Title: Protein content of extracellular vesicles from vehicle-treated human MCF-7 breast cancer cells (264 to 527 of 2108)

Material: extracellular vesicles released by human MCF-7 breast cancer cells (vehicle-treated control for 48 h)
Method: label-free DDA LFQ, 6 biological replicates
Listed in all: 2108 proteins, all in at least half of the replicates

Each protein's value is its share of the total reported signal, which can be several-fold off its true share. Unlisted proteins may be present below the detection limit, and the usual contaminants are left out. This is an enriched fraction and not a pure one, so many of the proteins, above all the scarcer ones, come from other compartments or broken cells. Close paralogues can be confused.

rank	symbol	protein	abundance (%)	detected in
264	CAD	Multifunctional protein CAD	0.064	6/6
265	GPD2	Glycerol-3-phosphate dehydrogenase, mitochondrial	0.063	6/6
266	RPL7A	Large ribosomal subunit protein eL8	0.063	6/6
267	TXNDC5	Thioredoxin domain-containing protein 5	0.062	6/6
268	IGF1R	Insulin-like growth factor 1 receptor	0.061	6/6
269	PSMB1	Proteasome subunit beta type-1	0.061	6/6
270	HNRNPA2B1	Heterogeneous nuclear ribonucleoproteins A2/B1	0.06	6/6
271	TFRC	Transferrin receptor protein 1	0.06	6/6
272	HNRNPA3	Heterogeneous nuclear ribonucleoprotein A3	0.059	6/6
273	NPEPPS	Puromycin-sensitive aminopeptidase	0.059	6/6
274	GNAI3	Guanine nucleotide-binding protein G(i) subunit alpha-3	0.058	6/6
275	PSMA1	Proteasome subunit alpha type-1	0.058	6/6
276	S100A10	Protein S100-A10	0.058	6/6
277	CS	Citrate synthase, mitochondrial	0.058	6/6
278	PFKP	ATP-dependent 6-phosphofructokinase, platelet type	0.058	6/6
279	THSD4	Thrombospondin type-1 domain-containing protein 4	0.057	6/6
280	MUC5B	Mucin-5B	0.057	5/6
281	H1-0	Histone H1.0	0.057	6/6
282	RRBP1	Ribosome-binding protein 1	0.057	6/6
283	RPS12	Small ribosomal subunit protein eS12	0.056	6/6
284	SLC25A5	ADP/ATP translocase 2	0.056	6/6
285	PSMD1	26S proteasome non-ATPase regulatory subunit 1	0.056	6/6
286	PSMB5	Proteasome subunit beta type-5	0.055	6/6
287	L1RE1	LINE-1 retrotransposable element ORF1 protein	0.055	6/6
288	HNRNPH3	Heterogeneous nuclear ribonucleoprotein H3	0.055	6/6
289	RPS19	Small ribosomal subunit protein eS19	0.055	6/6
290	RPS26/RPS26P11	Small ribosomal subunit protein eS26	0.055	6/6
291	RPL10A	Large ribosomal subunit protein uL1	0.054	6/6
292	SPTBN2	Spectrin beta chain, non-erythrocytic 2	0.054	6/6
293	PRSS23	Serine protease 23	0.054	6/6
294	EIF4A1	Eukaryotic initiation factor 4A-I	0.054	6/6
295	XRCC6	X-ray repair cross-complementing protein 6	0.054	6/6
296	HNRNPM	Heterogeneous nuclear ribonucleoprotein M	0.054	6/6
297	IMMT	MICOS complex subunit MIC60	0.054	6/6
298	PA2G4	Proliferation-associated protein 2G4	0.053	6/6
299	PGK1	Phosphoglycerate kinase 1	0.053	6/6
300	TARS1	Threonine--tRNA ligase 1, cytoplasmic	0.053	6/6
301	CAPZB	F-actin-capping protein subunit beta	0.053	6/6
302	HSD17B4	Peroxisomal multifunctional enzyme type 2	0.053	6/6
303	RPS14	Small ribosomal subunit protein uS11	0.052	6/6
304	TAGLN2	Transgelin-2	0.052	6/6
305	PSMD13	26S proteasome non-ATPase regulatory subunit 13	0.052	6/6
306	LMAN2	Vesicular integral-membrane protein VIP36	0.052	6/6
307	ARPC2	Actin-related protein 2/3 complex subunit 2	0.052	6/6
308	PGD	6-phosphogluconate dehydrogenase, decarboxylating	0.052	6/6
309	EEA1	Early endosome antigen 1	0.052	6/6
310	TMSB4X	Thymosin beta-4	0.052	6/6
311	HSPG2	Basement membrane-specific heparan sulfate proteoglycan core protein	0.052	6/6
312	SYNGR2	Synaptogyrin-2	0.051	6/6
313	H1-5	Histone H1.5	0.051	6/6
314	PSMB6	Proteasome subunit beta type-6	0.05	6/6
315	ECHS1	Enoyl-CoA hydratase, mitochondrial	0.05	6/6
316	LAP3	Cytosol aminopeptidase	0.05	6/6
317	ATP2A2	Sarcoplasmic/endoplasmic reticulum calcium ATPase 2	0.05	6/6
318	RPL12	Large ribosomal subunit protein uL11	0.05	6/6
319	GARS1	Glycine--tRNA ligase	0.05	6/6
320	ANXA6	Annexin A6	0.05	6/6
321	SSBP1	Single-stranded DNA-binding protein, mitochondrial	0.05	6/6
322	EIF2S1	Eukaryotic translation initiation factor 2 subunit 1	0.049	6/6
323	PSMD6	26S proteasome non-ATPase regulatory subunit 6	0.049	6/6
324	F1MVK1		0.049	6/6
325	EFTUD2	116 kDa U5 small nuclear ribonucleoprotein component	0.049	6/6
326	BANF1	Barrier-to-autointegration factor	0.049	6/6
327	ACTR2	Actin-related protein 2	0.049	6/6
328	EIF2S3/EIF2S3B	Eukaryotic translation initiation factor 2 subunit 3	0.049	6/6
329	GNG5	Guanine nucleotide-binding protein G(I)/G(S)/G(O) subunit gamma-5	0.049	6/6
330	PFKL	ATP-dependent 6-phosphofructokinase, liver type	0.049	6/6
331	CAPN1	Calpain-1 catalytic subunit	0.049	6/6
332	IARS1	Isoleucine--tRNA ligase, cytoplasmic	0.048	6/6
333	RPLP0/RPLP0P6	Large ribosomal subunit protein uL10	0.048	6/6
334	RPL6	Large ribosomal subunit protein eL6	0.048	6/6
335	ANXA11	Annexin A11	0.048	6/6
336	ATP2B1	Plasma membrane calcium-transporting ATPase 1	0.048	6/6
337	DKC1	H/ACA ribonucleoprotein complex subunit DKC1	0.047	6/6
338	REEP5	Receptor expression-enhancing protein 5	0.047	6/6
339	PARK7	Parkinson disease protein 7	0.047	6/6
340	TRAP1	Heat shock protein 75 kDa, mitochondrial	0.047	6/6
341	SSB	Lupus La protein	0.046	6/6
342	GCN1	Stalled ribosome sensor GCN1	0.046	6/6
343	NUP205	Nuclear pore complex protein Nup205	0.046	4/6
344	DKK1	Dickkopf-related protein 1	0.046	6/6
345	C1QTNF3	Complement C1q tumor necrosis factor-related protein 3	0.046	6/6
346	SLC25A24	Mitochondrial adenyl nucleotide antiporter SLC25A24	0.046	6/6
347	LAMP1	Lysosome-associated membrane glycoprotein 1	0.046	6/6
348	CD151	CD151 antigen	0.046	6/6
349	PSMC6	26S proteasome regulatory subunit 10B	0.046	6/6
350	UQCRC1	Cytochrome b-c1 complex subunit 1, mitochondrial	0.046	6/6
351	PSMC5	26S proteasome regulatory subunit 8	0.046	6/6
352	RPL30	Large ribosomal subunit protein eL30	0.045	6/6
353	RPL18A	Large ribosomal subunit protein eL20	0.045	6/6
354	APOE	Apolipoprotein E	0.045	6/6
355	RPS28	Small ribosomal subunit protein eS28	0.045	6/6
356	ACTG2/ACTA1/ACTC1/…	Actin, gamma-enteric smooth muscle	0.045	6/6
357	HMGB2	High mobility group protein B2	0.045	6/6
358	CTNND1	Catenin delta-1	0.045	6/6
359	RAB35	Ras-related protein Rab-35	0.044	6/6
360	PPP2R1A	Serine/threonine-protein phosphatase 2A 65 kDa regulatory subunit A alpha isoform	0.044	6/6
361	F1MMP5		0.044	6/6
362	EEF1D	Elongation factor 1-delta	0.044	6/6
363	FLNA	Filamin-A	0.044	6/6
364	LSR	Lipolysis-stimulated lipoprotein receptor	0.044	6/6
365	MT-CO2	Cytochrome c oxidase subunit 2	0.043	6/6
366	OAS3	2'-5'-oligoadenylate synthase 3	0.043	6/6
367	SF3B1	Splicing factor 3B subunit 1	0.043	6/6
368	HADHB	Trifunctional enzyme subunit beta, mitochondrial	0.043	6/6
369	GDI2	Rab GDP dissociation inhibitor beta	0.043	6/6
370	SEC22B	Vesicle-trafficking protein SEC22b	0.042	6/6
371	RTCB	RNA-splicing ligase RtcB homolog	0.042	6/6
372	EIF2S2	Eukaryotic translation initiation factor 2 subunit 2	0.042	6/6
373	ARCN1	Coatomer subunit delta	0.042	6/6
374	ERP44	Endoplasmic reticulum resident protein 44	0.041	6/6
375	SERPINH1	Serpin H1	0.041	6/6
376	NQO1	NAD(P)H dehydrogenase [quinone] 1	0.041	6/6
377	ROCK2	Rho-associated protein kinase 2	0.041	6/6
378	MDK	Midkine	0.041	6/6
379	RPLP2	Large ribosomal subunit protein P2	0.041	6/6
380	CPNE3	Copine-3	0.041	6/6
381	RPL4	Large ribosomal subunit protein uL4	0.04	6/6
382	BST2	Bone marrow stromal antigen 2	0.04	6/6
383	NONO	Non-POU domain-containing octamer-binding protein	0.04	6/6
384	RPL35A	Large ribosomal subunit protein eL33	0.04	6/6
385	RPS13	Small ribosomal subunit protein uS15	0.04	6/6
386	EIF5A/EIF5A2/EIF5AL1	Eukaryotic translation initiation factor 5A-1	0.04	6/6
387	CD276	CD276 antigen	0.04	6/6
388	EIF3I	Eukaryotic translation initiation factor 3 subunit I	0.04	6/6
389	TPI1	Triosephosphate isomerase	0.04	6/6
390	ECI1	Enoyl-CoA delta isomerase 1, mitochondrial	0.039	6/6
391	UQCRC2	Cytochrome b-c1 complex subunit 2, mitochondrial	0.039	6/6
392	MCCC2	Methylcrotonoyl-CoA carboxylase beta chain, mitochondrial	0.039	6/6
393	RPL18	Large ribosomal subunit protein eL18	0.039	6/6
394	GSTM3	Glutathione S-transferase Mu 3	0.039	6/6
395	RPL15	Large ribosomal subunit protein eL15	0.039	6/6
396	ATP5PD	ATP synthase peripheral stalk subunit d, mitochondrial	0.039	6/6
397	GNAI2/GNAI1	Guanine nucleotide-binding protein G(i) subunit alpha-2	0.039	6/6
398	CACYBP	Calcyclin-binding protein	0.039	6/6
399	FBP1	Fructose-1,6-bisphosphatase 1	0.039	6/6
400	GAA	Lysosomal alpha-glucosidase	0.039	6/6
401	CBX3	Chromobox protein homolog 3	0.039	6/6
402	COPG1	Coatomer subunit gamma-1	0.038	6/6
403	B2M	Beta-2-microglobulin	0.038	6/6
404	CNP	2',3'-cyclic-nucleotide 3'-phosphodiesterase	0.038	6/6
405	CLDN3	Claudin-3	0.038	6/6
406	VAPB	Vesicle-associated membrane protein-associated protein B/C	0.038	6/6
407	PPL	Periplakin	0.038	6/6
408	CAV1	Caveolin-1	0.038	6/6
409	PSME1	Proteasome activator complex subunit 1	0.038	6/6
410	COX5B	Cytochrome c oxidase subunit 5B, mitochondrial	0.038	6/6
411	CYFIP1	Cytoplasmic FMR1-interacting protein 1	0.037	6/6
412	GRN	Progranulin	0.037	6/6
413	HCK/LYN	Tyrosine-protein kinase HCK	0.037	5/6
414	GNA13	Guanine nucleotide-binding protein subunit alpha-13	0.036	6/6
415	GANAB	Neutral alpha-glucosidase AB	0.036	6/6
416	RPL14	Large ribosomal subunit protein eL14	0.036	6/6
417	SFXN1	Sideroflexin-1	0.036	6/6
418	AP1G1	AP-1 complex subunit gamma-1	0.036	6/6
419	TMX1	Thioredoxin-related transmembrane protein 1	0.036	6/6
420	PSMC1	26S proteasome regulatory subunit 4	0.036	6/6
421	KTN1	Kinectin	0.036	6/6
422	PSMC3	26S proteasome regulatory subunit 6A	0.035	6/6
423	TGFB2	Transforming growth factor beta-2 proprotein	0.035	6/6
424	SLC25A1	Tricarboxylate transport protein, mitochondrial	0.035	6/6
425	RPL28	Large ribosomal subunit protein eL28	0.035	6/6
426	STC2	Stanniocalcin-2	0.035	6/6
427	PGRMC1	Membrane-associated progesterone receptor component 1	0.035	6/6
428	EHD4	EH domain-containing protein 4	0.035	6/6
429	ERP29	Endoplasmic reticulum resident protein 29	0.035	6/6
430	RPL34	Large ribosomal subunit protein eL34	0.034	6/6
431	RAB1A	Ras-related protein Rab-1A	0.034	6/6
432	DDX5	Probable ATP-dependent RNA helicase DDX5	0.034	6/6
433	SEPTIN11	Septin-11	0.034	6/6
434	PCK2	Phosphoenolpyruvate carboxykinase [GTP], mitochondrial	0.034	6/6
435	NOP56	Nucleolar protein 56	0.034	6/6
436	DDX21	Nucleolar RNA helicase 2	0.034	6/6
437	SHMT2	Serine hydroxymethyltransferase, mitochondrial	0.033	6/6
438	DNM2	Dynamin-2	0.033	6/6
439	EEF1B2	Elongation factor 1-beta	0.033	6/6
440	PSMD12	26S proteasome non-ATPase regulatory subunit 12	0.033	6/6
441	MARCKSL1	MARCKS-related protein	0.033	6/6
442	PSMA7	Proteasome subunit alpha type-7	0.033	6/6
443	PCBP1	Poly(rC)-binding protein 1	0.032	6/6
444	SNRPD2	Small nuclear ribonucleoprotein Sm D2	0.032	6/6
445	CORO1B	Coronin-1B	0.032	6/6
446	NANS	N-acetylneuraminate-9-phosphate synthase	0.032	6/6
447	HNRNPC	Heterogeneous nuclear ribonucleoproteins C1/C2	0.032	6/6
448	GOT2	Aspartate aminotransferase, mitochondrial	0.032	6/6
449	RPL11	Large ribosomal subunit protein uL5	0.032	6/6
450	CHMP4A	Charged multivesicular body protein 4a	0.032	6/6
451	NRP1	Neuropilin-1	0.032	6/6
452	TUBB1	Tubulin beta-1 chain	0.032	6/6
453	NOTCH3	Neurogenic locus notch homolog protein 3	0.032	6/6
454	HNRNPA1/HNRNPA1L3/HNRNPA1L2	Heterogeneous nuclear ribonucleoprotein A1	0.032	6/6
455	OLA1	Obg-like ATPase 1	0.032	6/6
456	SRSF6	Serine/arginine-rich splicing factor 6	0.031	6/6
457	LTBP1	Latent-transforming growth factor beta-binding protein 1	0.031	6/6
458	KARS1	Lysine--tRNA ligase	0.031	6/6
459	AP2A1	AP-2 complex subunit alpha-1	0.031	6/6
460	ERGIC1	Endoplasmic reticulum-Golgi intermediate compartment protein 1	0.031	6/6
461	ADAM10	Disintegrin and metalloproteinase domain-containing protein 10	0.031	6/6
462	EIF3L	Eukaryotic translation initiation factor 3 subunit L	0.031	6/6
463	CFH	Complement factor H	0.03	6/6
464	RHOA	Transforming protein RhoA	0.03	6/6
465	SNRPD3	Small nuclear ribonucleoprotein Sm D3	0.03	6/6
466	AIMP2	Aminoacyl tRNA synthase complex-interacting multifunctional protein 2	0.03	6/6
467	COL18A1	Collagen alpha-1(XVIII) chain	0.03	6/6
468	FKBP4	Peptidyl-prolyl cis-trans isomerase FKBP4	0.03	6/6
469	SUB1	Activated RNA polymerase II transcriptional coactivator p15	0.03	6/6
470	GNG12	Guanine nucleotide-binding protein G(I)/G(S)/G(O) subunit gamma-12	0.03	6/6
471	DHX15	ATP-dependent RNA helicase DHX15	0.03	6/6
472	KLC1	Kinesin light chain 1	0.03	6/6
473	DHCR7	7-dehydrocholesterol reductase	0.03	6/6
474	VPS35	Vacuolar protein sorting-associated protein 35	0.03	6/6
475	RPL32	Large ribosomal subunit protein eL32	0.029	6/6
476	RHOB	Rho-related GTP-binding protein RhoB	0.029	6/6
477	EIF3F	Eukaryotic translation initiation factor 3 subunit F	0.029	6/6
478	PTK7	Inactive tyrosine-protein kinase 7	0.029	6/6
479	CD44	CD44 antigen	0.029	6/6
480	SNRNP70	U1 small nuclear ribonucleoprotein 70 kDa	0.029	6/6
481	PSMB4	Proteasome subunit beta type-4	0.029	6/6
482	ATP5PO	ATP synthase peripheral stalk subunit OSCP, mitochondrial	0.029	6/6
483	RPL17	Large ribosomal subunit protein uL22	0.028	6/6
484	PGAM1	Phosphoglycerate mutase 1	0.028	6/6
485	NSF	Vesicle-fusing ATPase	0.028	6/6
486	RPL10	Large ribosomal subunit protein uL16	0.028	6/6
487	HSD17B10	3-hydroxyacyl-CoA dehydrogenase type-2	0.028	6/6
488	DNAJA1	DnaJ homolog subfamily A member 1	0.028	6/6
489	CELSR2	Cadherin EGF LAG seven-pass G-type receptor 2	0.028	6/6
490	PRKDC	DNA-dependent protein kinase catalytic subunit	0.028	6/6
491	RAB14	Ras-related protein Rab-14	0.028	6/6
492	ITGAV	Integrin alpha-V	0.028	6/6
493	MYH10	Myosin-10	0.028	6/6
494	GFPT1	Glutamine--fructose-6-phosphate aminotransferase [isomerizing] 1	0.028	6/6
495	CORO1A	Coronin-1A	0.028	6/6
496	MYO6	Unconventional myosin-VI	0.028	6/6
497	TMEM205	Transmembrane protein 205	0.028	6/6
498	SEC24A	Protein transport protein Sec24A	0.028	4/6
499	TKT	Transketolase	0.028	6/6
500	MDH1	Malate dehydrogenase, cytoplasmic	0.027	6/6
501	LARS1	Leucine--tRNA ligase, cytoplasmic	0.027	6/6
502	CAP1	Adenylyl cyclase-associated protein 1	0.027	6/6
503	RPL27	Large ribosomal subunit protein eL27	0.027	6/6
504	SSRP1	FACT complex subunit SSRP1	0.027	6/6
505	STXBP3	Syntaxin-binding protein 3	0.027	6/6
506	DDX17	Probable ATP-dependent RNA helicase DDX17	0.027	6/6
507	ATP5F1D	ATP synthase F(1) complex subunit delta, mitochondrial	0.027	6/6
508	RPN2	Dolichyl-diphosphooligosaccharide--protein glycosyltransferase subunit 2	0.027	6/6
509	IDH3A	Isocitrate dehydrogenase [NAD] subunit alpha, mitochondrial	0.027	6/6
510	RNF213	E3 ubiquitin-protein ligase RNF213	0.026	6/6
511	G3N3E4		0.026	6/6
512	RPS25	Small ribosomal subunit protein eS25	0.026	6/6
513	TALDO1	Transaldolase	0.026	6/6
514	PRDX3	Thioredoxin-dependent peroxide reductase, mitochondrial	0.026	6/6
515	ADH5	Alcohol dehydrogenase class-3	0.026	6/6
516	SNAP23	Synaptosomal-associated protein 23	0.026	5/6
517	SLC2A1	Solute carrier family 2, facilitated glucose transporter member 1	0.026	6/6
518	CD55	Complement decay-accelerating factor	0.026	6/6
519	RPL22	Large ribosomal subunit protein eL22	0.026	6/6
520	CPT1A	Carnitine O-palmitoyltransferase 1, liver isoform	0.026	6/6
521	CORO1C	Coronin-1C	0.026	6/6
522	USP7	Ubiquitin carboxyl-terminal hydrolase 7	0.026	6/6
523	SMARCA5	SWI/SNF-related matrix-associated actin-dependent regulator of chromatin subfamily A member 5	0.026	6/6
524	DSTN	Destrin	0.026	6/6
525	SUPT16H	FACT complex subunit SPT16	0.026	6/6
526	TUBB3	Tubulin beta-3 chain	0.025	6/6
527	SEC31A	Protein transport protein Sec31A	0.025	6/6